Pet100, Protein PET100 homolog, mitochondrial, Mus musculus

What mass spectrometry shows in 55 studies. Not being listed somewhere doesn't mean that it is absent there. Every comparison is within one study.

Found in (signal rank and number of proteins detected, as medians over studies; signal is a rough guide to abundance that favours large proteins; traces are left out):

hematopoietic progenitor cells | rank 1700 of 6600 (1 study)
skeletal muscle fibers | rank 1100 of 1800 (1 study)
pancreatic cancer cells | rank 2200 of 7100 (1 study)
cardiomyocytes | rank 2500 of 5800 (2 studies, 2000 to 3000)
heart | rank 2300 of 4800 (11 studies, middle half 2200 to 2700)
brown adipose tissue | rank 2700 of 6000 (4 studies, 2200 to 3200)
left ventricle | rank 2400 of 4900 (3 studies, 2300 to 3400)
hepatocytes | rank 3300 of 7100 (2 studies, 2300 to 4200)
kidney | rank 3500 of 7700 (2 studies, 3400 to 3600)
heart left ventricle | rank 2600 of 4200 (1 study)
splenic red pulp macrophages | rank 3200 of 6400 (1 study)
kidney tubules | rank 3100 of 5600 (1 study)
left atrium | rank 3100 of 5300 (2 studies, 3000 to 3200)
MH22a cells | rank 3400 of 6300 (1 study)
right ventricle | rank 3000 of 4900 (3 studies, 2600 to 3100)
right atrium | rank 3300 of 5500 (2 studies, 3200 to 3300)
proximal colon | rank 3600 of 5900 (1 study)
cortical neurons | rank 4500 of 8600 (1 study)
diaphragm | rank 3800 of 6100 (1 study)
cardiac outflow tract | rank 4000 of 6200 (1 study)
intestinal epithelial cells | rank 4400 of 7300 (1 study)
liver | rank 4300 of 6900 (6 studies, 3700 to 5200)
embryonic fibroblasts | rank 4900 of 8800 (1 study)
striatum | rank 5100 of 8800 (1 study)
brain | rank 4900 of 8000 (4 studies, 4400 to 5200)
pancreas | rank 5000 of 7900 (1 study)
colon | rank 5700 of 9400 (2 studies, 5600 to 5800)
visceral adipose tissue | rank 5500 of 8700 (1 study)
subcutaneous adipose tissue | rank 5600 of 8700 (1 study)
hippocampus | rank 5700 of 8400 (1 study)
thalamus | rank 5800 of 8800 (1 study)

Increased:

CD19+ B cells sorted from lymph nodes of adult C57BL/6 mice | LPS and IL-4 (24 h) vs naive | 8.3-fold (n=3)
membrane fraction of bone marrow cells from INR leukemic mice co-cultured with bone marrow endothelial cells | Compound 27 Elovl1 inhibitor (7 days) vs vehicle | 2-fold (n=3)
kidney of C57BL/6J mice | 4 weeks vs 1 week of age | 2.1-fold (n=10)
liver of adult male C57BL/6J mice | Lrrc58 knockdown vs scramble shRNA | 1.6-fold (n=7)

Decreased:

brown adipose tissue of adult mice | germline Ucp1 knockout vs wild type | 1.5-fold (n=8)
EpCAM+ colonic epithelial cells sorted from distal colon of C57BL/6 mice | wild-type C. rodentium-attached cells (6 dpi) vs uninfected | 1.3-fold (n=3)
cranial motor neurons induced from mouse embryonic stem cells | cyclopiazonic acid (36 h) vs untreated | 1.3-fold (n=2)
gastrocnemius muscle of adult male mice | muscle-specific Taz knockout vs wild type, both on high-fat control diet | 1.6-fold (n=5)
gastrocnemius muscle of adult male mice | muscle-specific Taz knockout vs wild type, both on high-fat diet with fish oil | 1.8-fold (n=4)
ultrapure mitochondria isolated from hearts of 17-week-old mice | Ssbp1 knockout vs control | 3.2-fold (n=5)
heart tissue of mice | heterozygous Chchd10 mutant knock-in vs wild type | 1.9-fold (n=4)
hearts of mice | Rbm20-R636Q homozygous (DCM) vs wild type, both given PBS | 1.6-fold (n=4)
kidney of mice with hepatocyte-specific Uox deletion and control mice | liver-specific Uox knockout vs control | 1.8-fold (n=6)
ultrapure mitochondria isolated from liver of adult male C57BL/6N mice on a chow diet | IMT vs vehicle, both on a chow diet | 1.8-fold (n=3)

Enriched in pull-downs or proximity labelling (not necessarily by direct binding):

pull-downs with avidin beads from mouse liver lysate | RACK2 pull-down vs beads without RACK2, both with 10 uM KIKIC peptide | 2.4-fold (n=2)

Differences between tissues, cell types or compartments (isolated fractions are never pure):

Mus musculus | cranial vs spinal motor neurons, both untreated at 0 h | 1.9-fold higher (n=2)